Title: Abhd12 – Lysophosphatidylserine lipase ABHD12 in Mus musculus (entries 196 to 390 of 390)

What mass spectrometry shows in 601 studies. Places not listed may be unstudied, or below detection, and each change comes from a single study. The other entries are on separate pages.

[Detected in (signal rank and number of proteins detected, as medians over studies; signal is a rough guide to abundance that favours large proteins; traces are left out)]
- lymph node T cells [#3000 of 7000 (1 study)]
- colon epithelial cells [#2800 of 5800 (4 studies, 2000 to 3300)]
- B cells [#3000 of 6800 (2 studies, 2200 to 3900)]
- mesangial cells [#2200 of 3500 (1 study)]
- marginal zone B cells [#2600 of 4900 (1 study)]
- splenic marginal zone B cells [#2600 of 4900 (1 study)]
- intestinal organoids [#2700 of 5300 (2 studies, 2500 to 2900)]
- γδT17 cells [#2900 of 6100 (1 study)]
- gastrocnemius muscle [#2400 of 4100 (3 studies, 1600 to 2400)]
- muscle [#2200 of 3500 (1 study)]
- AML cells [#2800 of 5600 (1 study)]
- spermatocytes [#3200 of 7000 (1 study)]
- cytotoxic T cells [#3200 of 6800 (3 studies, 2400 to 4100)]
- Hepa 1-6 cells [#3400 of 7800 (1 study)]
- CLU177 cells [#2500 of 4100 (1 study)]
- mIMCD-3 cells [#2600 of 4700 (1 study)]
- glomerular endothelial cells [#2500 of 4000 (1 study)]
- distal colon [#3100 of 6000 (1 study)]
- left atrium [#2900 of 5300 (2 studies)]
- right ventricle [#2800 of 4900 (3 studies, 2700 to 3000)]
- bEnd.3 cells [#2900 of 5300 (2 studies, 2400 to 3500)]
- kidney [#3000 of 5800 (18 studies, middle half 2600 to 3300)]
- lung adenocarcinoma cells [#3000 of 5500 (1 study)]
- lineage-negative bone marrow cells [#2600 of 4000 (1 study)]
- MEF cells [#2900 of 5100 (1 study)]
- muscle stem cells [#3100 of 5900 (2 studies, 3000 to 3300)]
- right atrium [#3000 of 5500 (2 studies, 3000 to 3100)]
- left ventricle [#2900 of 4900 (4 studies, 2800 to 3200)]
- kidney tubules [#3300 of 6600 (1 study)]
- skeletal muscle [#2600 of 3800 (7 studies, 1800 to 3800)]
- pancreas [#3600 of 7400 (2 studies, 2700 to 4500)]
- E0771 cells [#3200 of 6000 (1 study)]
- liver sinusoidal endothelial cells [#3400 of 6500 (1 study)]
- glomerulus [#3300 of 6100 (3 studies, 2400 to 3900)]
- cardiac outflow tract [#3300 of 6200 (1 study)]
- LM3 cells [#3200 of 5800 (1 study)]
- cecum [#2800 of 4200 (1 study)]
- kidney glomerulus [#4000 of 8800 (1 study)]
- T cells [#3500 of 6800 (2 studies, 3400 to 3600)]
- naive CD8+ T cells [#3000 of 4700 (2 studies, 2500 to 3400)]
- anterior presomitic mesoderm [#3800 of 7500 (1 study)]
- CD8+ T cells [#3700 of 6800 (9 studies, middle half 3100 to 4100)]
- embryonic stem cells [#3400 of 5600 (9 studies, middle half 2700 to 3700)]
- Paneth cells (Mus musculus with Salmonella enterica) [#3100 of 4600 (1 study)]
- posterior presomitic mesoderm [#3900 of 7400 (1 study)]
- large intestine [#3900 of 7300 (1 study)]
- CGR8 cells [#3600 of 6000 (1 study)]
- somites [#4200 of 7500 (1 study)]
- pluripotent stem cells [#4000 of 7000 (1 study)]
- hepatoma cells [#4600 of 8600 (1 study)]
- activated splenocytes [#3500 of 5000 (1 study)]
- ML-1 cells [#4200 of 7000 (1 study)]
- head [#4000 of 5800 (1 study)]
- blood progenitor cells [#5400 of 8300 (1 study)]
- embryo head [#5200 of 7400 (1 study)]

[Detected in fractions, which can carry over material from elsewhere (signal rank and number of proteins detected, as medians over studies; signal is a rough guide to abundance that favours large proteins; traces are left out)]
- J774 macrophages, light membranes [#200 of 3100 (1 study)]
- urinary bladder, integral membranes [#170 of 1800 (1 study)]
- bone marrow-derived macrophages, phagosomes [#220 of 2100 (1 study)]
- spleen, integral membranes [#270 of 2200 (1 study)]
- intestine, integral membranes [#270 of 1900 (1 study)]
- brain, extracellular vesicles [#300 of 1700 (4 studies, 230 to 360)]
- placenta, extracellular vesicles [#260 of 1200 (1 study)]
- bone marrow, membranes [#700 of 8500 (1 study)]
- lung, extracellular vesicles [#430 of 2600 (1 study)]
- adipocytes, extracellular vesicles [#360 of 1800 (1 study)]
- lung, integral membranes [#410 of 2200 (1 study)]
- forebrain, integral membranes [#400 of 1900 (1 study)]
- brain and spinal cord, myelin [#620 of 4400 (1 study)]
- hippocampus, autophagic vesicles [#420 of 1800 (1 study)]
- gonadal white adipocytes, culture medium [#840 of 6900 (1 study)]
- hippocampus, synaptic membranes [#570 of 2900 (1 study)]
- brain microvessels, microvascular fragments [#1000 of 9100 (1 study)]
- brain, synaptic vesicles [#620 of 3100 (1 study)]
- prefrontal cortex, synaptic membranes [#620 of 3100 (1 study)]
- cerebral cortex, synaptosomes [#910 of 6400 (2 studies, 820 to 990)]
- cortical neuron soma, soma [#860 of 5800 (1 study)]
- hippocampus, P2 membrane fraction [#620 of 2900 (1 study)]
- spinal cord, insoluble fraction [#730 of 3800 (1 study)]
- brain, membranes [#780 of 3900 (3 studies, 370 to 890)]
- brain, pericentric heterochromatin [#670 of 2800 (1 study)]
- hippocampus, synaptosomes [#910 of 4900 (4 studies, 510 to 1300)]
- cerebellum, synaptic membranes [#740 of 3000 (1 study)]
- bone marrow-derived dendritic cells, phagosomes [#640 of 2300 (1 study)]
- induced regulatory T cells, cell surface [#670 of 2400 (1 study)]
- striatum, synaptic membranes [#800 of 3000 (1 study)]
- synaptosomes [#870 of 3000 (1 study)]
- inferior colliculus, synaptosome-enriched P2 fraction [#1100 of 4700 (1 study)]
- GT1-7 cells, light organelle pellet [#970 of 3500 (1 study)]
- GT1-7 cells, mitochondria [#990 of 3400 (1 study)]
- cerebral cortex, cytosol [#1600 of 8200 (1 study)]
- striatum, synaptosomes [#1600 of 7800 (1 study)]
- hippocampus, cytosol [#1800 of 7800 (1 study)]
- cerebral cortex, synaptoneurosomes [#2100 of 8600 (1 study)]

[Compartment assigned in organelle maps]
- endoplasmic reticulum and golgi apparatus [E14TG2a cells]
- endoplasmic reticulum [cortical neurons]

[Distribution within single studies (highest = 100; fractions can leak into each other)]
- brain 100, liver 33, kidney 27
- intestinal villus 100, intestinal crypt (Paneth cell-enriched) 18
- lung 100, kidney 29, spleen 26, thymus 7
- MII oocytes 100, late 1-cell embryo 91, late 2-cell embryo 75, 4-cell embryo 71, down to morula 23
- cultured microglia 100, microglia 83, BV-2 cells 7
- brain 100, liver 46, kidney 39
- brain 100, gonadal adipose tissue 49, subcutaneous white adipose tissue 48, spleen 47, down to kidney 12
- dorsal root ganglion 100, dorsal spinal cord 48, sciatic nerve 36, paw skin 18
- fractions of neural stem cells: nucleus 100, whole 73, cytosol 30
- fractions of 4T1 cells: motile vesicles 100, 2800 g pellet 86, blebbisomes 61, large extracellular vesicles 26, down to small extracellular vesicles 4

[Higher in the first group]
- high-fat diet vs normal chow diet, in aorta arch of adult male Ldlr-/- mice: 4.4-fold (n=5)
- high-fat diet vs regular chow diet, 6 months, in aorta of Ldlr-deficient mice: 3.2-fold (n=4)
- Compound 27 Elovl1 inhibitor (5 days) vs vehicle, in cytoplasmic fraction of bone marrow cells from INR leukemic mice co-cultured with bone marrow endothelial cells: 1.7-fold (n=3)
- Compound 27 Elovl1 inhibitor (7 days) vs vehicle, in membrane fraction of bone marrow cells from INR leukemic mice co-cultured with bone marrow endothelial cells: 2-fold (n=3)
- leukemia with heterozygous mutant IL7R vs control pro/pre-B cells, in sorted CD45-intermediate B220-intermediate IgM-negative pro- and pre-B cell precursors from bone marrow of mice: 2-fold (n=3)
- 4 weeks vs 1 week of age, in brain of C57BL/6J mice: 1.9-fold (n=9)
- interferon gamma vs untreated, in cultured Kras-driven mouse cancer cells (PMXS vector control line): 1.5-fold (n=3)
- lysolecithin lesion at 7 dpi vs no injection, in corpus callosum of mice: 1.6-fold (n=4)
- lysolecithin lesion at 14 dpi vs no injection, in corpus callosum of mice: 1.6-fold (n=5)
- ZNG1 mutant vs wild type, both with Beng50, in cultured mouse cells with mutant ZNG1 vs cultured mouse cells with wild-type ZNG1: 1.9-fold (n=4)
- CYLD-deficient vs wild-type, day 3 of reprogramming, in mouse embryonic fibroblasts and early iPSC colonies during reprogramming with Yamanaka factors: 1.7-fold (n=3)
- 4 weeks high-fat diet then 4 weeks chow vs 8 weeks regular chow, in epididymal visceral white adipose tissue of mice: 1.9-fold (n=5)
- 96 h vs 0 h, in mouse embryonic stem cell-derived gastruloids: 1.5-fold (n=3)
- Foxn1 overexpression vs GFP control, both in normoxia, in cultured mouse keratinocytes co-cultured with dermal fibroblasts: 1.7-fold
- postnatal day 30 vs postnatal day 1, wild type, in whole lenses of postnatal day 30 C57BL/6J mice vs whole lenses of postnatal day 1 C57BL/6J mice: 2.2-fold (n=3)
- DEN-induced tumor vs saline-treated liver, in mitochondria isolated from liver of adult C3H/HeJ mice: 8.3-fold (n=8)
- DEN-induced tumor vs nontumor tissue of DEN-treated mice, in mitochondria isolated from liver of adult C3H/HeJ mice: 6.6-fold (n=9)
- advanced NASH (fibrotic) vs normal, in liver of mice: 1.6-fold (n=8)
- high-fat diet with ethanol in drinking water vs untreated, in peptidisc membrane protein library from liver of mice: quantified only in Liver HFD+ethanol (n=3)
- hepatocyte-specific Atg7 knockout vs control, in cytoplasmic fraction of livers from 3-month-old C57BL/6 mice: 3.2-fold
- hepatocyte Atg7 knockout with p62 S351A vs control, in cytoplasmic fraction of livers from 3-month-old C57BL/6 mice: 2.6-fold
- hepatocyte Atg7 knockout with p62 T352A vs control, in cytoplasmic fraction of livers from 3-month-old C57BL/6 mice: 2.3-fold
- fast food-mimicking diet vs low-fat diet, both at 22 °C for 16 weeks, in liver of adult male mice: 1.5-fold (n=6)
- fast food-mimicking diet vs low-fat diet, both at 22 °C for 24 weeks, in liver of adult male mice: 1.9-fold (n=6)
- bleomycin-induced fibrosis at day 28 vs healthy day 0, in lung tissue of mice: 1.9-fold (n=4)
- bleomycin vs saline, in Vcan heterozygous mice, in lung tissue of mice: 1.9-fold (n=3)
- IgE, IL-4 and IL-33 vs untreated, in cultured primary mouse mast cells: 2-fold (n=4)
- valinomycin vs vehicle, in mouse NIH-3T3 fibroblasts: quantified only in Valinomycin (n=3)
- postnatal day 5 vs day 2, in oocytes isolated from mouse ovaries: 6.9-fold (n=6)
- zygotene vs leptotene spermatocytes, in sorted male germ cells from mouse testis: 2.9-fold (n=3)
- hypoxia vs normoxia, wild type, in murine T cells: 1.7-fold (n=4)
- human aromatase overexpression (AROM+) vs wild type, in testis of 11-month-old male mice: 2.4-fold (n=3)
- Mov10l1 conditional knockout vs littermate control, in testes of adult mice: 1.6-fold (n=5)
- NHWD870 (4 mg/kg, 3 weeks) vs untreated, in testis of six-week-old male C57 mice: 1.5-fold (n=3)
- high-fat diet vs control diet, in visceral white adipose tissue of adult male C57BL/6 mice: 1.7-fold (n=6)

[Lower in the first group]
- 8-cell embryo vs 4-cell embryo, in mouse oocytes and preimplantation embryos: 1.7-fold (n=3)
- LPS + IL-4 stimulation vs naive, in primary B cells from mouse lymph nodes, activated in culture: 2-fold (n=3)
- activated vs naive, in primary B cells from mouse lymph nodes: 4.2-fold (n=3)
- LPS and IL-4 (24 h) vs naive, in CD19+ B cells sorted from lymph nodes of adult C57BL/6 mice: 2-fold (n=3)
- TLR9 ligand added vs none, in wild-type B cells stimulated with anti-IgM and anti-CD40, in splenic CD23+ B cells from mice, purified and stimulated in vitro: 1.5-fold (n=4)
- TLR9 ligand added vs none, in Rock1 knockout B cells stimulated with anti-IgM and anti-CD40, in splenic CD23+ B cells from mice, purified and stimulated in vitro: 1.6-fold (n=4)
- anti-CD40 + IL-4 (40 h) vs naive, in B cells purified from lymph nodes of adult C57BL/6 mice: 2-fold (n=3)
- anti-IgM (40 h) vs naive, in B cells purified from lymph nodes of adult C57BL/6 mice: 2.6-fold (n=3)
- anti-IgM + anti-CD40 (40 h) vs naive, in B cells purified from lymph nodes of adult C57BL/6 mice: 3.4-fold (n=3)
- anti-IgM + anti-CD40 + IL-4 (40 h) vs naive, in B cells purified from lymph nodes of adult C57BL/6 mice: 3.5-fold (n=3)
- anti-IgM + IL-4 (40 h) vs naive, in B cells purified from lymph nodes of adult C57BL/6 mice: 3-fold (n=3)
- midostaurin (100 nM, 24 h) vs untreated, in subcellular fractions of mouse Ba/F3 cells expressing FLT3-ITD in the juxtamembrane domain: quantified only in JMD F2 untreated (n=3)
- blastocyst vs full-grown oocyte, in blastocysts from C57BL/6J female x PWK/PhJ male mice, cultured in vitro from 8-cell embryos vs full-grown oocytes of C57BL/6J female mice: 4.8-fold (n=2)
- wild-type C. rodentium-attached cells (6 dpi) vs uninfected, in EpCAM+ colonic epithelial cells sorted from distal colon of C57BL/6 mice: 1.4-fold (n=3)
- CRM12 C. rodentium-attached cells (6 dpi) vs uninfected, in EpCAM+ colonic epithelial cells sorted from distal colon of C57BL/6 mice: 1.4-fold (n=3)
- day 3 vs day 0 of reprogramming, wild-type, in mouse embryonic fibroblasts and early iPSC colonies during reprogramming with Yamanaka factors: 2.2-fold (n=3)
- day 3 vs day 0 of reprogramming, CYLD-deficient, in mouse embryonic fibroblasts and early iPSC colonies during reprogramming with Yamanaka factors: 2.1-fold (n=3)
- 48 h of epiblast-like cell induction vs untreated, in mouse embryonic stem cells (E14TG2a) differentiated towards epiblast-like cells: 1.7-fold (n=4)
- 72 h of epiblast-like cell induction vs untreated, in mouse embryonic stem cells (E14TG2a) differentiated towards epiblast-like cells: 1.6-fold (n=4)
- CCDC134 knockout vs control sgRen, in Hoxb8-immortalized myeloid progenitors from C57BL/6 mice differentiated into macrophages in culture: 1.8-fold (n=4)
- Pam3CSK4 priming then transfected Kdo2-lipid A vs untreated, in immortalized bone-marrow-derived macrophages from mice: quantified only in Untreated (n=3)
- LPS (6 h) vs untreated, in immortalized mouse macrophages (wild type): 1.5-fold (n=3)
- LPS (24 h) vs untreated, in immortalized mouse macrophages (wild type): 2-fold (n=3)
- LPS (6 h) vs untreated, in MARCKS knockout cells, in immortalized mouse macrophages with CRISPR MARCKS knockout: 1.6-fold (n=3)
- LPS (24 h) vs untreated, in MARCKS knockout cells, in immortalized mouse macrophages with CRISPR MARCKS knockout: 2.1-fold (n=3)
- Apc/Smad4 intestinal cancer cachexia vs wild-type littermates, females, in liver of C57BL/6N-background mice: 1.4-fold (n=2)
- tirapazamine-resistant subline (kept in 5 µM tirapazamine) vs parental line, in mouse MH22a hepatoma cells: 1.8-fold (n=3)
- 4F mini-oocytes (day 21) vs in vivo fully grown oocytes, in oocyte-like cells (mini-oocytes) induced in culture from mouse embryonic stem cells vs fully grown oocytes collected from ovaries of mice: 1.8-fold (n=3)
- 8F mini-oocytes (day 21) vs in vivo fully grown oocytes, in oocyte-like cells (mini-oocytes) induced in culture from mouse embryonic stem cells vs fully grown oocytes collected from ovaries of mice: 2-fold (n=3)
- monocytic MDSC vs TAM, in purified monocytic myeloid-derived suppressor cells differentiated ex vivo from bone marrow of C57BL/6 mice vs ex vivo differentiated bone marrow-derived myeloid cells of C57BL/6 mice cultured in B16F0-MCSF conditioned medium: 10-fold (n=3)
- morula vs 8-cell embryo, in mouse oocytes and preimplantation embryos: 1.7-fold (n=3)

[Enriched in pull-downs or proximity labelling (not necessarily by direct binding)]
- FZD4-BioID pull-down vs GFP-BioID pull-down, in streptavidin pull-downs of V5-FZD4-BioID from mouse bEnd.3 brain endothelial cells vs streptavidin pull-downs of GFP-BioID from mouse bEnd.3 brain endothelial cells: quantified only in FZD4 bait (n=2)
- Twinkle-K320E-APEX2 vs empty vector, in APEX2 proximity-labelling streptavidin pull-downs from mouse C2C12 myoblasts: quantified only in K320E-APEX2 (n=3)
- Advillin-Cre TurboID vs Cre-negative control, both given biotin water, in streptavidin pull-downs from L3-L5 dorsal root ganglia of adult mice fed biotin water: 6.7-fold (n=8)
- B2 SINE 5' fragment RNA pull-down vs biotin-only pull-down, in sciatic nerve axoplasm of mice, pulled down with biotinylated RNA: 2.7-fold (n=3)
- B2 SINE 3' fragment RNA pull-down vs biotin-only pull-down, in sciatic nerve axoplasm of mice, pulled down with biotinylated RNA: 2.7-fold (n=3)

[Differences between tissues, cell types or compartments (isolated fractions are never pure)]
- MoVes vs small EVs, in extracellular vesicles from mouse 4T1 breast cancer cells: 25-fold higher (n=3)
- MoVes vs large EVs, in extracellular vesicles from mouse 4T1 breast cancer cells: 3.3-fold higher (n=3)
- GFP-positive interneurons vs GFP-negative cells, both from sham mice, in Mus musculus: 1.7-fold lower (n=6)
- GFP-positive interneurons vs GFP-negative cells, both sham, in Mus musculus: 3.2-fold lower (n=6)
- cTECs vs mTECs, in Mus musculus: 1.3-fold higher (n=3)
- dorsal spinal cord vs dorsal root ganglia, in Mus musculus: 2-fold lower (n=6)
- crypt region (Paneth cell-enriched) vs villi, in laser-capture microdissected regions of mouse small intestine: 4.5-fold lower (n=3)
- kidney vs brain, in Mus musculus: 3.8-fold lower (n=2)
- kidney vs brain, in Mus musculus: 2.6-fold lower (n=2)
- kidney vs liver, ZT7, in Mus musculus nuclear extract: 1.7-fold lower (n=3)
- liver vs brain, in Mus musculus: 3.1-fold lower (n=2)
- liver vs brain, in Mus musculus: 2.2-fold lower (n=2)
- lung vs kidney, in Mus musculus: 3-fold higher (n=3)
- nucleus vs cytosol, in mouse neural stem cells: 3.2-fold higher (n=4)
- sorted mast cells vs total peritoneal exudate cells, in Mus musculus: 1.6-fold lower (n=6)
- pDC vs cDC2, in Mus musculus: 2.3-fold lower (n=4)
- outer nuclear layer vs photoreceptor segments, in control mice, in Mus musculus: 2.4-fold higher (n=6)
- epithelial cell-enriched fraction vs whole jejunum tissue, in Mus musculus: 1.8-fold higher (n=9)
- thymus vs spleen, in Mus musculus: 4.1-fold lower (n=3)